## PDXK Phos_pyr_kin domain-containing protein in Cavia porcellus [A0A286Y3H7]

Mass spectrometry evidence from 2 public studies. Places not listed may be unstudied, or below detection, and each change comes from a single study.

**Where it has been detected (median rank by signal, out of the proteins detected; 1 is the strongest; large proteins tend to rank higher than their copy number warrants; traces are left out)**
cochlea; no. 150 of 1300 (1 study)
retina; no. 560 of 6600 (1 study)
choroid; no. 580 of 6700 (1 study)
sclera; no. 800 of 6100 (1 study)